# Chlorocebus sabaeus CFDP1, Craniofacial development protein 1

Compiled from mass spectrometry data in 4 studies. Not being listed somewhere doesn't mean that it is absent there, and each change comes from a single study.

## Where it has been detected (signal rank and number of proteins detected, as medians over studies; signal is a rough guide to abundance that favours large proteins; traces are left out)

COS-7 cells [rank 1500 of 7900 (1 study)]
Vero E6 cells (Chlorocebus sabaeus with Severe acute respiratory syndrome coronavirus 2) [rank 1500 of 4300 (2 studies, 1200 to 1700)]

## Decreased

SARS-CoV-2 infection (24 h) vs mock — Vero E6 African green monkey kidney cells — 1.4× (n=3)